== Escherichia coli ydiJ – D-2-hydroxyglutarate dehydrogenase ==

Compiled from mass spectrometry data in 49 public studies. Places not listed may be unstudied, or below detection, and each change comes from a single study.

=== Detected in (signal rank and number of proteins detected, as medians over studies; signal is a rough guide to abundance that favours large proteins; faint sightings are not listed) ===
• cultured cells (Escherichia coli with Escherichia phage hildybeyeler) — #590 of 2400 (1 study)
• cultured cells — #620 of 1900 (39 studies, middle half 400 to 1000)
• cultured cells (Escherichia coli with Piromyces finnis) — #720 of 1600 (1 study)
• cultured cells (Escherichia coli with Escherichia virus T7) — #1100 of 2700 (1 study)
• biofilm — #1100 of 2100 (2 studies, 1100 to 1200)

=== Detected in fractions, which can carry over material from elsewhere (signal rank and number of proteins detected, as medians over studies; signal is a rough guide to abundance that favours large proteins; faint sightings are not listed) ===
• cultured cells, membrane vesicles, gradient fraction 4 — #110 of 2000 (1 study)
• cultured cells, membrane vesicles, gradient fraction 3 — #120 of 1600 (1 study)
• cultured cells, membrane vesicles, gradient fraction 5 — #140 of 2000 (1 study)
• cultured cells, membrane vesicles, gradient fraction 6 — #200 of 2000 (1 study)
• cultured cells, insoluble fraction — #240 of 2100 (1 study)
• cultured cells, membranes — #240 of 1600 (2 studies, 230 to 250)
• cultured cells, membrane vesicles, gradient fraction 11 — #270 of 1900 (1 study)
• cultured cells, membrane vesicles, gradient fraction 7 — #300 of 2000 (1 study)
• cultured cells, OOPS interphase — #270 of 1100 (1 study)
• cultured cells, membrane vesicles, gradient fraction 8 — #430 of 2000 (1 study)
• cultured cells, inclusion bodies — #330 of 1100 (1 study)

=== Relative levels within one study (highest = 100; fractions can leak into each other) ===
• fractions of cultured cells: membrane vesicles, gradient fraction 4 100, membrane vesicles, gradient fraction 3 83, membrane vesicles, gradient fraction 5 75, membrane vesicles, gradient fraction 2 52, down to membrane vesicles, gradient fraction 8 27
• fractions of cultured cells: Tris/Triton X-100-soluble fraction 100

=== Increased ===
• relA spoT double mutant vs wild type — Escherichia coli MG1655 cultures grown to mid-log phase — 3.4× (n=3)
• hfq deletion vs wild type — Escherichia coli K-12 MG1655 cells grown in Gutnick minimal medium and nitrogen-starved for 24 h — 1.4× (n=3)

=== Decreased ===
• periplasmic hGH production (DsbA signal peptide) vs empty vector — Escherichia coli W3110 Δrha cells carrying a rhamnose-inducible expression vector, grown in LB — 2.1× (n=3)
• human serum vs RPMI medium, 2 h — Escherichia coli clinical strain MS14384 cells — 1.6× (n=6)
• human serum vs RPMI medium, 2 h — Escherichia coli clinical strain MS14387 cells — 1.6× (n=6)
• fur deletion vs wild type, anaerobic growth — uropathogenic Escherichia coli CFT073 cells grown in MOPS glucose minimal medium — 3.5× (n=3)
• fur deletion vs wild type, anaerobic growth — Escherichia coli K-12 MG1655 cells grown in MOPS glucose minimal medium — 5.1× (n=3)
• fur deletion vs wild type, aerobic growth — Escherichia coli K-12 MG1655 cells grown in MOPS glucose minimal medium — 5.5× (n=3)
• 90 min outgrowth vs stationary phase (0 min) — Escherichia coli K-12 cells growing in LB — 12× (n=2)
• nitroxoline-resistant mutant M10 vs wild type — Escherichia coli ATCC 25922 grown to early stationary phase in Mueller-Hinton broth — 2.2× (n=4)
• K4M* strain vs K4e parental strain, during mevalonate production — engineered formatotrophic Escherichia coli K4 strains carrying the mevalonate pathway plasmid — 1.9× (n=4)
• evolved K4Me1 vs K4e parental strain, during mevalonate production — engineered formatotrophic Escherichia coli K4 strains carrying the mevalonate pathway plasmid — 2× (n=4)
• evolved K4Me2 vs K4e parental strain, during mevalonate production — engineered formatotrophic Escherichia coli K4 strains carrying the mevalonate pathway plasmid — 1.8× (n=4)
• K4M* strain vs K4e parental strain — engineered formatotrophic Escherichia coli K4 strains — 1.7× (n=3); this study has 2 more such comparisons
• tolC ybjP double deletion vs wild type, exponential phase — Escherichia coli BW25113 cells grown in Mueller Hinton broth, exponential phase — 3.4× (n=3)

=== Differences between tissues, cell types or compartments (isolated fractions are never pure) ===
• Tris/Triton X-100-soluble fraction vs Tris-soluble fraction — Escherichia coli K-12 MG1655 cells grown in LB to early stationary phase — quantified only in Triton-soluble (n=3)